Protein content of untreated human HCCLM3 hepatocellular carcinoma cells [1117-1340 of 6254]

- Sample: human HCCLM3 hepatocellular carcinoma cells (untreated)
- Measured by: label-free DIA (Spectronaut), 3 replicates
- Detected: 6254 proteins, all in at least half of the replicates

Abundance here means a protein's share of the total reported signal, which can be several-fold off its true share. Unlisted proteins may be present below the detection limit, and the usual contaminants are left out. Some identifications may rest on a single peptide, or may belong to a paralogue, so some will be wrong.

ARF5 (ADP-ribosylation factor 5): 0.013%; SNRPA (U1 small nuclear ribonucleoprotein A): 0.013%; PPM1G (Protein phosphatase 1G): 0.013%; GART (Trifunctional purine biosynthetic protein adenosine-3): 0.012%; METAP2 (Methionine aminopeptidase 2): 0.012%; ATP5ME (ATP synthase F(0) complex subunit e, mitochondrial): 0.012%; AP2A1 (AP-2 complex subunit alpha-1): 0.012%; ITGAV (Integrin alpha-V): 0.012%; PGP (Glycerol-3-phosphate phosphatase): 0.012%; DEK (Protein DEK): 0.012%; RHOG (Rho-related GTP-binding protein RhoG): 0.012%; GLS (Glutaminase kidney isoform, mitochondrial): 0.012%.
IMUP (Immortalization up-regulated protein): 0.012%; SPATS2L (SPATS2-like protein): 0.012%; RCC1 (Regulator of chromosome condensation): 0.012%; BLVRA (Biliverdin reductase A): 0.012%; CARM1 (Histone-arginine methyltransferase CARM1): 0.012%; BAG2 (BAG family molecular chaperone regulator 2): 0.012%; NCBP1 (Nuclear cap-binding protein subunit 1): 0.012%; GMPPB (Mannose-1-phosphate guanylyltransferase catalytic subunit beta): 0.012%; EIF4E (Eukaryotic translation initiation factor 4E): 0.012%; DTD1 (D-aminoacyl-tRNA deacylase 1): 0.012%; FKBP10 (Peptidyl-prolyl cis-trans isomerase FKBP10): 0.012%; RAB6D/RAB6C (Ras-related protein Rab-6D): 0.012%.
PGM1 (Phosphoglucomutase-1): 0.012%; GSTA1/GSTA2 (Glutathione S-transferase A1): 0.012%; CHLSN (Protein cholesin): 0.012%; DKC1 (H/ACA ribonucleoprotein complex subunit DKC1): 0.012%; LGALS4 (Galectin-4): 0.012%; PYCR2 (Pyrroline-5-carboxylate reductase 2): 0.012%; VBP1 (Prefoldin subunit 3): 0.012%; MRPL12 (Large ribosomal subunit protein bL12m): 0.012%; LARP1 (La-related protein 1): 0.012%; GNE (Bifunctional UDP-N-acetylglucosamine 2-epimerase/N-acetylmannosamine kinase): 0.012%; RTRAF (RNA transcription, translation and transport factor protein): 0.012%; TMEM41A (Transmembrane protein 41A): 0.012%.
TBCB (Tubulin-folding cofactor B): 0.012%; ACTR1B (Beta-centractin): 0.012%; RAB11B (Ras-related protein Rab-11B): 0.012%; CAPN6 (Calpain-6): 0.012%; VDAC3 (Non-selective voltage-gated ion channel VDAC3): 0.012%; EIF4G3 (Eukaryotic translation initiation factor 4 gamma 3): 0.012%; RAB18 (Ras-related protein Rab-18): 0.012%; PRPF3 (U4/U6 small nuclear ribonucleoprotein Prp3): 0.012%; RANBP2 (E3 SUMO-protein ligase RanBP2): 0.012%; RECQL (ATP-dependent DNA helicase Q1): 0.012%; PBDC1 (Protein PBDC1): 0.012%; TOP2B (DNA topoisomerase 2-beta): 0.012%.
MARS1 (Methionine--tRNA ligase, cytoplasmic): 0.012%; SEC24C (Protein transport protein Sec24C): 0.012%; EIF5B (Eukaryotic translation initiation factor 5B): 0.012%; PPID (Peptidyl-prolyl cis-trans isomerase D): 0.012%; NDUFAB1 (Acyl carrier protein, mitochondrial): 0.012%; MCTS1 (Malignant T-cell-amplified sequence 1): 0.012%; SCARB2 (Lysosome membrane protein 2): 0.012%; CHAMP1 (Chromosome alignment-maintaining phosphoprotein 1): 0.012%; SLC27A4 (Long-chain fatty acid transport protein 4): 0.012%; RALB (Ras-related protein Ral-B): 0.012%; DLAT (Dihydrolipoyllysine-residue acetyltransferase component of pyruvate dehydrogenase complex, mitochondrial): 0.012%; BCAT2 (Branched-chain-amino-acid aminotransferase, mitochondrial): 0.012%.
ACOT13 (Acyl-coenzyme A thioesterase 13): 0.012%; NKRF (NF-kappa-B-repressing factor): 0.012%; CHMP4B (Charged multivesicular body protein 4b): 0.012%; GORASP2 (Golgi reassembly-stacking protein 2): 0.012%; CLIC4 (Chloride intracellular channel protein 4): 0.012%; C11orf98 (Uncharacterized protein C11orf98): 0.012%; PNPT1 (Polyribonucleotide nucleotidyltransferase 1, mitochondrial): 0.012%; KHDRBS1 (KH domain-containing, RNA-binding, signal transduction-associated protein 1): 0.012%; PALLD (Palladin): 0.012%; MTREX (Exosome RNA helicase MTR4): 0.012%; NQO1 (NAD(P)H dehydrogenase [quinone] 1): 0.012%; TPGS1 (Tubulin polyglutamylase complex subunit 1): 0.012%, found in 2 of 3.
PAOX (Peroxisomal N(1)-acetyl-spermine/spermidine oxidase): 0.012%; SNRPB2 (U2 small nuclear ribonucleoprotein B''): 0.012%; LSM5 (U6 snRNA-associated Sm-like protein LSm5): 0.012%; ECPAS (Proteasome adapter and scaffold protein ECM29): 0.012%; ARPC5L (Actin-related protein 2/3 complex subunit 5-like protein): 0.012%; ECI1 (Enoyl-CoA delta isomerase 1, mitochondrial): 0.012%; DDX47 (Probable ATP-dependent RNA helicase DDX47): 0.011%; EMC7 (Endoplasmic reticulum membrane protein complex subunit 7): 0.011%; UCHL5 (Ubiquitin carboxyl-terminal hydrolase isozyme L5): 0.011%; NUP88 (Nuclear pore complex protein Nup88): 0.011%; EPDR1 (Mammalian ependymin-related protein 1): 0.011%; DNAJA2 (DnaJ homolog subfamily A member 2): 0.011%.
MRPS34 (Small ribosomal subunit protein mS34): 0.011%; PIGT (GPI-anchor transamidase component PIGT): 0.011%; KEAP1 (Kelch-like ECH-associated protein 1): 0.011%; HARS1 (Histidine--tRNA ligase, cytoplasmic): 0.011%; SRPK1 (SRSF protein kinase 1): 0.011%; CISD2 (CDGSH iron-sulfur domain-containing protein 2): 0.011%; RBM47 (RNA-binding protein 47): 0.011%; WFS1 (Wolframin): 0.011%; TECR (Very-long-chain enoyl-CoA reductase): 0.011%; SNRPGP15/SNRPG (Putative small nuclear ribonucleoprotein G-like protein 15): 0.011%; ITPR3 (Inositol 1,4,5-trisphosphate-gated calcium channel ITPR3): 0.011%; FAM3C (Protein FAM3C): 0.011%.
UBE2E3 (Ubiquitin-conjugating enzyme E2 E3): 0.011%; TFAM (Transcription factor A, mitochondrial): 0.011%; TOMM70 (Mitochondrial import receptor subunit TOM70): 0.011%; WDR77 (Methylosome protein WDR77): 0.011%; POLR1E (DNA-directed RNA polymerase I subunit RPA49): 0.011%; RAB43 (Ras-related protein Rab-43): 0.011%; CPPED1 (Serine/threonine-protein phosphatase CPPED1): 0.011%; DARS2 (Aspartate--tRNA ligase, mitochondrial): 0.011%; RPL35A (Large ribosomal subunit protein eL33): 0.011%; GSN (Gelsolin): 0.011%; USP9Y (Ubiquitin carboxyl-terminal hydrolase 9Y): 0.011%; NUDC (Nuclear migration protein nudC): 0.011%.
PTRH2 (Peptidyl-tRNA hydrolase 2, mitochondrial): 0.011%; TOR1AIP1 (Torsin-1A-interacting protein 1): 0.011%; TRIM23 (E3 ubiquitin-protein ligase TRIM23): 0.011%; FRRS1 (Ferric-chelate reductase 1): 0.011%; FLII (Protein flightless-1 homolog): 0.011%; CLPTM1 (Putative lipid scramblase CLPTM1): 0.011%; OGDH (2-oxoglutarate dehydrogenase complex component E1): 0.011%; HACD3 (Very-long-chain (3R)-3-hydroxyacyl-CoA dehydratase 3): 0.011%; MAPK15 (Mitogen-activated protein kinase 15): 0.011%; FADS2 (Acyl-CoA 6-desaturase): 0.011%; YKT6 (Synaptobrevin homolog YKT6): 0.011%; IKBIP (Inhibitor of nuclear factor kappa-B kinase-interacting protein): 0.011%.
OGT (UDP-N-acetylglucosamine--peptide N-acetylglucosaminyltransferase 110 kDa subunit): 0.011%; TCERG1 (Transcription elongation regulator 1): 0.011%; SACM1L (Phosphatidylinositol-3-phosphatase SAC1): 0.011%; EXT1 (Exostosin-1): 0.011%; ELOVL5 (Very long chain fatty acid elongase 5): 0.011%; GAR1 (H/ACA ribonucleoprotein complex subunit 1): 0.011%; VMA21 (Vacuolar ATPase assembly integral membrane protein VMA21): 0.011%; MT-ND3 (NADH-ubiquinone oxidoreductase chain 3): 0.011%; RPL19 (Large ribosomal subunit protein eL19): 0.011%; QARS1 (Glutamine--tRNA ligase): 0.011%; PELP1 (Proline-, glutamic acid- and leucine-rich protein 1): 0.011%; EMD (Emerin): 0.011%.
TIMM13 (Mitochondrial import inner membrane translocase subunit Tim13): 0.011%; NDUFA9 (NADH dehydrogenase [ubiquinone] 1 alpha subcomplex subunit 9, mitochondrial): 0.011%; ALDH7A1 (Alpha-aminoadipic semialdehyde dehydrogenase): 0.011%; SF3B6 (Splicing factor 3B subunit 6): 0.011%; SDC1 (Syndecan-1): 0.011%; CKAP5 (Cytoskeleton-associated protein 5): 0.011%; SRP68 (Signal recognition particle subunit SRP68): 0.011%; RNPEP (Aminopeptidase B): 0.011%; PPP2R2A (Serine/threonine-protein phosphatase 2A 55 kDa regulatory subunit B alpha isoform): 0.011%; SNRPF (Small nuclear ribonucleoprotein F): 0.011%; SMS (Spermine synthase): 0.011%; XRN2 (5'-3' exoribonuclease 2): 0.011%.
PRKAG1 (5'-AMP-activated protein kinase subunit gamma-1): 0.011%; BAG6 (Large proline-rich protein BAG6): 0.011%; CHCHD3 (MICOS complex subunit MIC19): 0.011%; UBXN4 (UBX domain-containing protein 4): 0.011%; PRPF6 (Pre-mRNA-processing factor 6): 0.011%; EXOSC2 (Exosome complex component RRP4): 0.011%; IDH3A (Isocitrate dehydrogenase [NAD] subunit alpha, mitochondrial): 0.011%; RDH10 (Retinol dehydrogenase 10): 0.011%; GLG1 (Golgi apparatus protein 1): 0.011%; TAX1BP3 (Tax1-binding protein 3): 0.011%; SYNPO2 (Synaptopodin-2): 0.011%; CNN2 (Calponin-2): 0.011%.
SRPRB (Signal recognition particle receptor subunit beta): 0.011%; NIT2 (Omega-amidase NIT2): 0.011%; ACADM (Medium-chain specific acyl-CoA dehydrogenase, mitochondrial): 0.011%; UBR4 (E3 ubiquitin-protein ligase UBR4): 0.011%; CPNE8 (Copine-8): 0.011%; EIF4A2 (Eukaryotic initiation factor 4A-II): 0.011%; NUP93 (Nuclear pore complex protein Nup93): 0.011%; DAZAP1 (DAZ-associated protein 1): 0.011%; PIK3R2 (Phosphatidylinositol 3-kinase regulatory subunit beta): 0.011%; GLRX5 (Glutaredoxin-related protein 5, mitochondrial): 0.011%; DCTN2 (Dynactin subunit 2): 0.011%; USP9X (Ubiquitin carboxyl-terminal hydrolase 9X): 0.011%.
MED13 (Mediator of RNA polymerase II transcription subunit 13): 0.011%; ARL2 (ADP-ribosylation factor-like protein 2): 0.011%; ERLIN2 (Erlin-2): 0.011%; DDX42 (ATP-dependent RNA helicase DDX42): 0.011%; DHCR7 (7-dehydrocholesterol reductase): 0.011%; MAT2A (S-adenosylmethionine synthase isoform type-2): 0.01%; SNX12 (Sorting nexin-12): 0.01%; GNG2 (Guanine nucleotide-binding protein G(I)/G(S)/G(O) subunit gamma-2): 0.01%; MYADM (Myeloid-associated differentiation marker): 0.01%; SPANXB1 (Sperm protein associated with the nucleus on the X chromosome B1): 0.01%; RPL18A (Large ribosomal subunit protein eL20): 0.01%; SLC67A1 (Solute carrier family 67 member A1): 0.01%.
MYBBP1A (Myb-binding protein 1A): 0.01%; UBA3 (NEDD8-activating enzyme E1 catalytic subunit): 0.01%; NMT1 (Glycylpeptide N-tetradecanoyltransferase 1): 0.01%; VMP1 (Vacuole membrane protein 1): 0.01%; TWF2 (Twinfilin-2): 0.01%; SRSF10 (Serine/arginine-rich splicing factor 10): 0.01%; SMC4 (Structural maintenance of chromosomes protein 4): 0.01%; EMC2 (ER membrane protein complex subunit 2): 0.01%; CA12 (Carbonic anhydrase 12): 0.01%; SUPT16H (FACT complex subunit SPT16): 0.01%; IPO5 (Importin-5): 0.01%; NUTF2 (Nuclear transport factor 2): 0.01%.
DTYMK (Thymidylate kinase): 0.01%; TMOD3 (Tropomodulin-3): 0.01%; ITGA2 (Integrin alpha-2): 0.01%; NAGK (N-acetyl-D-glucosamine kinase): 0.01%; FAH (Fumarylacetoacetase): 0.01%; RAI14 (Ankycorbin): 0.01%; MYH10 (Myosin-10): 0.01%; TARS2 (Threonine--tRNA ligase, mitochondrial): 0.01%; GGH (Gamma-glutamyl hydrolase): 0.01%; SF3A1 (Splicing factor 3A subunit 1): 0.01%; WNK1 (Serine/threonine-protein kinase WNK1): 0.01%; AGPS (Alkyldihydroxyacetonephosphate synthase, peroxisomal): 0.01%.
CHP1 (Calcineurin B homologous protein 1): 0.01%; ALDH1B1 (Aldehyde dehydrogenase X, mitochondrial): 0.01%; RFX7 (DNA-binding protein RFX7): 0.01%; THOP1 (Thimet oligopeptidase): 0.01%; CSTF2 (Cleavage stimulation factor subunit 2): 0.01%; GLOD4 (Glyoxalase domain-containing protein 4): 0.01%; HAT1 (Histone acetyltransferase type B catalytic subunit): 0.01%; IGF2BP1 (Insulin-like growth factor 2 mRNA-binding protein 1): 0.01%; GPAT3 (Glycerol-3-phosphate acyltransferase 3): 0.01%; NRP2 (Neuropilin-2): 0.01%; PAPSS2 (Bifunctional 3'-phosphoadenosine 5'-phosphosulfate synthase 2): 0.01%; PSPH (Phosphoserine phosphatase): 0.01%.
RRAS (Ras-related protein R-Ras): 0.01%; AAAS (Aladin): 0.01%; CDC7 (Cell division cycle 7-related protein kinase): 0.01%; MT-CO1 (Cytochrome c oxidase subunit 1): 0.01%; SMARCB1 (SWI/SNF-related matrix-associated actin-dependent regulator of chromatin subfamily B member 1): 0.01%; EIF1AX (Eukaryotic translation initiation factor 1A, X-chromosomal): 0.01%; JMJD6 (Bifunctional arginine demethylase and lysyl-hydroxylase JMJD6): 0.01%; UCK2 (Uridine-cytidine kinase 2): 0.01%.